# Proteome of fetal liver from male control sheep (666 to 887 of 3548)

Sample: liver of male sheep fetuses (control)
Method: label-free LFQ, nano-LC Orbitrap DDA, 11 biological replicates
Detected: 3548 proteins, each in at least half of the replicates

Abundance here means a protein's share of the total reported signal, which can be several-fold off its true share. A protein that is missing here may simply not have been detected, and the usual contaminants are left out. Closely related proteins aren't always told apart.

Diphosphomevalonate decarboxylase (MVD) from Ovis aries: 0.017%; Actin-related protein 2/3 complex subunit 1A (ARPC1A) from Bos taurus: 0.017%; Tripeptidyl peptidase 1 (TPP1) from Ovis aries: 0.017%; Catenin beta-1 (CTNNB1) from Bos taurus: 0.017%; Dihydrolipoyllysine-residue succinyltransferase component of 2-oxoglutarate dehydrogenase complex, mitochondrial (DLST) from Bos taurus: 0.017%; Uncharacterized protein (LOC101117129) from Ovis aries: 0.017%; Fructose-bisphosphate aldolase (ALDOA) from Bos taurus: 0.017%; Uncharacterized protein (NDUFA9) from Ovis aries: 0.017%; 26S proteasome regulatory subunit 6B (PSMC4) from Bos taurus: 0.016%; Glycine cleavage system P protein (GLDC) from Bos taurus: 0.016%; Small nuclear ribonucleoprotein U5 subunit 200 (SNRNP200) from Bos taurus: 0.016%; Acyl-coenzyme A oxidase (ACOX1) from Capra hircus: 0.016%; CDGSH iron-sulfur domain-containing protein 1 (CISD1) from Bos taurus: 0.016%; Uncharacterized protein (ZC3H4) from Bos taurus: 0.016%; 26S proteasome regulatory subunit 8 (PSMC5) from Bos taurus: 0.016%; Uncharacterized protein (SYNCRIP) from Sus scrofa: 0.016%; Proteasome 26S subunit, ATPase 3 (PSMC3) from Equus caballus: 0.016%; EPM2A interacting protein 1 (EPM2AIP1) from Ovis aries: 0.016%; Uncharacterized protein (LOC101115671) from Ovis aries: 0.016%; Cytosolic purine 5'-nucleotidase (NT5C2) from Bos taurus: 0.016%.
Chloride intracellular channel protein 4 (CLIC4) from Bos taurus: 0.016%; EH domain containing 3 (EHD3) from Ovis aries: 0.016%; Hydroxypyruvate isomerase (putative) (HYI) from Ovis aries: 0.016%; Marker of proliferation Ki-67 (MKI67) from Ovis aries: 0.016%; Core histone macro-H2A (H2AFY) from Sus scrofa: 0.016%; Exportin 1 (XPO1) from Equus caballus: 0.016%; Large ribosomal subunit protein eL15 (RPL15) from Bos taurus: 0.016%; Mov10 RISC complex RNA helicase (MOV10) from Ovis aries: 0.016%; pyrophosphatase (Inorganic) 2 (PPA2) from Bos taurus: 0.016%; Peptidyl-prolyl cis-trans isomerase FKBP2 (FKBP2) from Bos taurus: 0.016%; Cytochrome c oxidase subunit 6B1 (COX6B1) from Bos taurus: 0.016%; Lymphocyte cytosolic protein 1 (LCP1) from Ovis aries: 0.016%; Citrate synthase (CS) from Ovis aries: 0.016%; Sulfite oxidase (SUOX) from Ovis aries: 0.016%; Uncharacterized protein (ADH1C) from Ovis aries: 0.016%; NADH dehydrogenase [ubiquinone] 1 alpha subcomplex subunit 10, mitochondrial (NDUFA10) from Ovis aries: 0.016%; Lectin, mannose binding 1 (LMAN1) from Ovis aries: 0.016%; 26S proteasome non-ATPase regulatory subunit 11 (PSMD11) from Bos taurus: 0.016%; Eukaryotic translation initiation factor 3 subunit M (EIF3M) from Bos taurus: 0.016%; Transaldolase (TALDO1) from Bos taurus: 0.016%.
Actin-related protein 2/3 complex subunit 4 (ARPC4) from Bos taurus: 0.015%; Nascent polypeptide-associated complex subunit alpha (NACA) from Bos taurus: 0.015%; Phenazine biosynthesis like protein domain containing (PBLD) from Ovis aries: 0.015%; Complement C3 (C3) from Bos taurus: 0.015%; Uncharacterized protein (PRPS2) from Sus scrofa: 0.015%; 26S proteasome non-ATPase regulatory subunit 3 (PSMD3) from Bos taurus: 0.015%; Acyl-CoA dehydrogenase family member 11 (ACAD11) from Ovis aries: 0.015%; Eukaryotic translation initiation factor 3 subunit B (EIF3B) from Bos taurus: 0.015%; Nucleoside diphosphate kinase A 1 (NME1-1/NME1-2) from Bos taurus: 0.015%; ATP synthase peripheral stalk subunit F6, mitochondrial (ATP5PF) from Bos taurus: 0.015%; Uncharacterized protein (SLC25A3) from Ovis aries: 0.015%; Mitogen-activated protein kinase 1 (MAPK1) from Bos taurus: 0.015%; G protein subunit beta 1 (GNB1) from Ovis aries: 0.015%; Large ribosomal subunit protein eL36 (RPL36) from Bos taurus: 0.015%; Proteasome activator subunit 2 (PSME2) from Ovis aries: 0.015%; Tropomyosin alpha-4 chain (TPM4) from Sus scrofa: 0.015%; Uncharacterized protein (TFG) from Bos taurus: 0.015%; Pyruvate dehydrogenase E1 component subunit alpha (PDHA1) from Equus caballus: 0.015%; Glyoxylate and hydroxypyruvate reductase (GRHPR) from Bos taurus: 0.015%; Aldehyde oxidase 1 (AOX1) from Ovis aries: 0.015%.
Beta-hexosaminidase (HEXB) from Ovis aries: 0.015%; Hexose-6-phosphate dehydrogenase/glucose 1-dehydrogenase (H6PD) from Ovis aries: 0.015%; Non-POU domain containing octamer binding (NONO) from Sus scrofa: 0.015%; Uncharacterized protein (PA2G4) from Ovis aries: 0.015%; Uncharacterized protein (W5P1D6) from Ovis aries: 0.015%; Large ribosomal subunit protein eL32 (RPL32) from Bos taurus: 0.015%; Ribonuclease/angiogenin inhibitor 1 (RNH1) from Bos taurus: 0.015%; Uncharacterized protein (W5QB25) from Ovis aries: 0.015%; Glutathione peroxidase 1 (GPX1) from Bos taurus: 0.015%; Trifunctional purine biosynthetic protein adenosine-3 (GART) from Ovis aries: 0.015%; Nicotinate phosphoribosyltransferase (NAPRT) from Bos taurus: 0.015%; Calpain-2 catalytic subunit (CAPN2) from Bos taurus: 0.015%; Translationally-controlled tumor protein (TPT1) from Bos taurus: 0.015%; NADH dehydrogenase [ubiquinone] flavoprotein 1, mitochondrial (NDUFV1) from Bos taurus: 0.015%; Ferrochelatase, mitochondrial (FECH) from Bos taurus: 0.014%; Alpha-mannosidase (MAN2B1) from Ovis aries: 0.014%; MICOS complex subunit MIC60 (IMMT) from Ovis aries: 0.014%; Eukaryotic translation initiation factor 3 subunit D (EIF3D) from Bos taurus: 0.014%; 26S proteasome regulatory subunit 7 (PSMC2) from Bos taurus: 0.014%; Glycerate kinase (GLYCTK) from Ovis aries: 0.014%.
Acidic leucine-rich nuclear phosphoprotein 32 family member A (ANP32A) from Bos taurus: 0.014%; Aldehyde dehydrogenase 1 family member L1 (I1U3B9) from Ovis aries: 0.014%; Nucleoporin 205 (NUP205) from Sus scrofa: 0.014%; Protein S100-A10 (S100A10) from Bos taurus: 0.014%; Uncharacterized protein (PEG10) from Ovis aries: 0.014%; Aspartate aminotransferase, mitochondrial (GOT2) from Sus scrofa: 0.014%; Aspartate aminotransferase, cytoplasmic (GOT1) from Sus scrofa: 0.014%; Nuclear mitotic apparatus protein 1 (NUMA1) from Ovis aries: 0.014%; Dual specificity protein phosphatase (DUSP9) from Bos taurus: 0.014%; Carboxylic ester hydrolase (CES2) from Ovis aries: 0.014%; Collagen type VI alpha 1 chain (COL6A1) from Ovis aries: 0.014%; Glutamate-cysteine ligase catalytic subunit (GCLC) from Ovis aries: 0.014%; Ras-related protein Rab-1A (RAB1A) from Sus scrofa: 0.014%; UDP-glucose glycoprotein glucosyltransferase 1 (UGGT1) from Ovis aries: 0.014%; Aspartyl-tRNA synthetase (DARS) from Ovis aries: 0.014%; Uncharacterized protein (DDX3X) from Bos taurus: 0.014%; Kynureninase (KYNU) from Ovis aries: 0.014%; BCKDHA protein (BCKDHA) from Bos taurus: 0.014%; Uncharacterized protein (W5P0H3) from Ovis aries: 0.014%; Oxoglutarate dehydrogenase (OGDH) from Ovis aries: 0.014%.
Xylulokinase (XYLB) from Ovis aries: 0.014%; Eukaryotic translation initiation factor 3 subunit L (EIF3L) from Bos taurus: 0.013%; Ubiquitinyl hydrolase 1 (USP5) from Ovis aries: 0.013%; Exportin 7 (XPO7) from Bos taurus: 0.013%; Aldehyde dehydrogenase family 16 member A1 (ALDH16A1) from Ovis aries: 0.013%; 26S proteasome regulatory subunit 10B (PSMC6) from Bos taurus: 0.013%; Ribosome binding protein 1 (RRBP1) from Bos taurus: 0.013%; Actinin alpha 4 (ACTN4) from Ovis aries: 0.013%; Carnosine dipeptidase 2 (CNDP2) from Ovis aries: 0.013%; 2-5 oligoadenylate synthetase 1 (Oas1) from Sus scrofa: 0.013%; Hydroxyacylglutathione hydrolase (HAGH) from Ovis aries: 0.013%; Canopy 2 homolog (Zebrafish) (CNPY2) from Bos taurus: 0.013%; GTP cyclohydrolase 1 feedback regulatory protein (GCHFR) from Bos taurus: 0.013%; LDL receptor related protein 1 (LRP1) from Ovis aries: 0.013%; Uncharacterized protein (TMED2) from Sus scrofa: 0.013%; RNA-binding protein FUS (FUS) from Bos taurus: 0.013%; Protein S100 (S100A9) from Ovis aries: 0.013%; Proteasome subunit beta type-3 (PSMB3) from Bos taurus: 0.013%; Amidohydrolase domain containing 1 (AMDHD1) from Ovis aries: 0.013%; Uncharacterized protein (LOC101107119) from Ovis aries: 0.013%.
Ubiquitin-conjugating enzyme E2 L3 (UBE2L3) from Bos taurus: 0.013%; Enoyl-CoA hydratase domain-containing protein 2, mitochondrial (ECHDC2) from Bos taurus: 0.013%; Lipase (B2LSM5) from Ovis aries: 0.013%; Uncharacterized protein (CBX3) from Bos taurus: 0.013%; Galectin-1 (LGALS1) from Ovis aries: 0.013%; Enoyl-CoA delta isomerase 1 (ECI1) from Ovis aries: 0.013%; Sideroflexin-1 (SFXN1) from Ovis aries: 0.013%; Fibulin-1 (FBLN1) from Equus caballus: 0.013%; Ribosomal protein S23 (RPS23) from Ovis aries: 0.013%; APOBEC1 complementation factor (A1CF) from Bos taurus: 0.012%; Acyl-CoA dehydrogenase, short/branched chain (ACADSB) from Ovis aries: 0.012%; Uncharacterized protein (PDHB) from Ovis aries: 0.012%; UDP-glucuronosyltransferase (LOC101110449) from Ovis aries: 0.012%; Family with sequence similarity 213 member A (FAM213A) from Ovis aries: 0.012%; Guanine nucleotide-binding protein G(I)/G(S)/G(T) subunit beta-2 (GNB2) from Bos taurus: 0.012%; Peptidyl-prolyl cis-trans isomerase FKBP11 (FKBP11) from Bos taurus: 0.012%; AP-2 complex subunit mu (AP2M1) from Bos taurus: 0.012%; Thrombospondin 1 (THBS1) from Ovis aries: 0.012%; Ubiquitin-conjugating enzyme E2 N (UBE2N) from Bos taurus: 0.012%; SH3 domain-binding glutamic acid-rich-like protein 3 (SH3BGRL3) from Bos taurus: 0.012%.
Galactokinase 1 (GALK1) from Ovis aries: 0.012%; Apolipoprotein E (APOE) from Ovis aries: 0.012%; ATP-dependent 6-phosphofructokinase (PFKL) from Ovis aries: 0.012%; Eukaryotic translation initiation factor 3 subunit I (EIF3I) from Bos taurus: 0.012%; Coatomer subunit epsilon (COPE) from Bos taurus: 0.012%; DEAD (Asp-Glu-Ala-Asp) box helicase 1 (DDX1) from Sus scrofa: 0.012%; DNA helicase (MCM6) from Equus caballus: 0.012%; SEC22 homolog B, vesicle trafficking protein (gene/pseudogene) (SEC22B) from Bos taurus: 0.012%; Very long-chain specific acyl-CoA dehydrogenase, mitochondrial (ACADVL) from Bos taurus: 0.012%; Lupus La protein homolog (SSB) from Bos taurus: 0.012%; Vitronectin (Q3LRQ1) from Capra hircus: 0.012%; Microtubule-actin crosslinking factor 1 (MACF1) from Ovis aries: 0.012%; Acyl-CoA dehydrogenase, C-2 to C-3 short chain (ACADS) from Ovis aries: 0.012%; Dihydrolipoyllysine-residue acetyltransferase component of pyruvate dehydrogenase complex (DLAT) from Bos taurus: 0.012%; Aminopeptidase (NPEPPS) from Ovis aries: 0.012%; Leucine rich pentatricopeptide repeat containing (LRPPRC) from Ovis aries: 0.012%; Triokinase and FMN cyclase (TKFC) from Ovis aries: 0.012%; Sorting nexin (SNX5) from Ovis aries: 0.012%; AP-2 complex subunit alpha-2 (AP2A2) from Bos taurus: 0.012%; Fermitin family member 2 (FERMT2) from Bos taurus: 0.012%.
NADH:ubiquinone oxidoreductase core subunit S3 (NDUFS3) from Equus caballus: 0.012%; Uncharacterized protein (W5P5T4) from Ovis aries: 0.012%; Collagen beta(1-O)galactosyltransferase 1 (COLGALT1) from Ovis aries: 0.012%; Thimet oligopeptidase (THOP1) from Bos taurus: 0.012%; TRPM8 channel associated factor 1 (TCAF1) from Bos taurus: 0.012%; Uncharacterized protein (HNRNPC) from Equus caballus: 0.012%; Uncharacterized protein (LOC105605606) from Ovis aries: 0.012%; Glutaminyl-tRNA synthetase (QARS) from Ovis aries: 0.012%; Stabilin 2 (STAB2) from Ovis aries: 0.012%; Eukaryotic translation initiation factor 1 (EIF1) from Bos taurus: 0.012%; SEC13 homolog, nuclear pore and COPII coat complex component (SEC13) from Ovis aries: 0.012%; 1,4-alpha-glucan branching enzyme 1 (GBE1) from Ovis aries: 0.012%; Cytidine monophosphate N-acetylneuraminic acid synthetase (CMAS) from Sus scrofa: 0.012%; Cytochrome c (CYCS) from Ovis aries: 0.012%; S-methyl-5-thioadenosine phosphorylase (MTAP) from Ovis aries: 0.012%; Signal transducer and activator of transcription (STAT3) from Bos taurus: 0.012%; DNA-(apurinic or apyrimidinic site) lyase (APEX1) from Ovis aries: 0.012%; Enhancer of rudimentary homolog (ERH) from Bos taurus: 0.012%; Ubiquitin-like modifier-activating enzyme 1 (UBA1) from Bos taurus: 0.012%; 3-oxoacyl-[acyl-carrier-protein] reductase (CBR4) from Bos taurus: 0.011%.
Platelet activating factor acetylhydrolase 1b catalytic subunit 2 (PAFAH1B2) from Ovis aries: 0.011%; Protein disulfide isomerase family A member 5 (PDIA5) from Ovis aries: 0.011%; Cytochrome b-c1 complex subunit 6 (LOC100524873) from Sus scrofa: 0.011%; 6-phosphogluconolactonase (PGLS) from Bos taurus: 0.011%; Large ribosomal subunit protein eL28 (RPL28) from Bos taurus: 0.011%; Proteasome 26S ATPase subunit 1 (PSMC1) from Bos taurus: 0.011%; Prosaposin (PSAP) from Ovis aries: 0.011%; Uricase (LOC101109838) from Ovis aries: 0.011%; Hydroxyacid oxidase 1 (HAO1) from Ovis aries: 0.011%; 2-amino-3-ketobutyrate coenzyme A ligase, mitochondrial (GCAT) from Bos taurus: 0.011%; Electron transfer flavoprotein-ubiquinone oxidoreductase, mitochondrial (ETFDH) from Bos taurus: 0.011%; Ribosomal protein S25 (RPS25) from Equus caballus: 0.011%; Ras-related protein Rap-1A (RAP1A) from Bos taurus: 0.011%; Pitrilysin metallopeptidase 1 (PITRM1) from Ovis aries: 0.011%; Acyl-CoA dehydrogenase, long chain (ACADL) from Ovis aries: 0.011%; Paternally-expressed gene 3 protein (PEG3) from Bos taurus: 0.011%; Proteasome (Prosome, macropain) 26S subunit, non-ATPase, 14 (PSMD14) from Bos taurus: 0.011%; Glycine cleavage system H protein, mitochondrial (GCSH) from Bos taurus: 0.011%; Acyl-CoA dehydrogenase family member 10 (ACAD10) from Bos taurus: 0.011%; Medium-chain acyl-CoA ligase ACSF2, mitochondrial (ACSF2) from Bos taurus: 0.011%.
Cytochrome P450 family 51 subfamily A member 1 (CYP51A1) from Ovis aries: 0.011%; H1 histone family member X (H1FX) from Bos taurus: 0.011%; Methyltransferase like 7B (METTL7B) from Ovis aries: 0.011%; Transmembrane p24 trafficking protein 7 (TMED7) from Equus caballus: 0.011%; Glutaredoxin 3 (GLRX3) from Ovis aries: 0.011%; Insulin like growth factor 2 mRNA binding protein 3 (IGF2BP3) from Ovis aries: 0.011%; Coatomer subunit delta (ARCN1) from Bos taurus: 0.011%; Acyl-protein thioesterase 1 (LYPLA1) from Bos taurus: 0.011%; Dihydropyrimidinase-related protein 2 (DPYSL2) from Bos taurus: 0.011%; Eukaryotic translation initiation factor 2 subunit 1 (EIF2S1) from Bos taurus: 0.011%; Small ribosomal subunit protein eS27-like (RPS27L/RPS27) from Bos taurus: 0.011%; PDZ domain containing 1 (PDZK1) from Ovis aries: 0.011%; Bleomycin hydrolase (BLMH) from Ovis aries: 0.011%; Splicing factor 3b subunit 3 (SF3B3) from Equus caballus: 0.011%; Uncharacterized protein (DUT) from Equus caballus: 0.011%; Isopentenyl-diphosphate delta isomerase 1 (IDI1) from Ovis aries: 0.011%; Fibrillarin (FBL) from Ovis aries: 0.011%; Cytoplasmic aconitate hydratase (ACO1) from Bos taurus: 0.011%; ATP synthase F(0) complex subunit e, mitochondrial (ATP5ME) from Bos taurus: 0.011%; Large ribosomal subunit protein eL31 (RPL31) from Bos taurus: 0.011%.
Serine/threonine-protein phosphatase CPPED1 (CPPED1) from Bos taurus: 0.011%; Solute carrier family 25 member 20 (SLC25A20) from Equus caballus: 0.011%.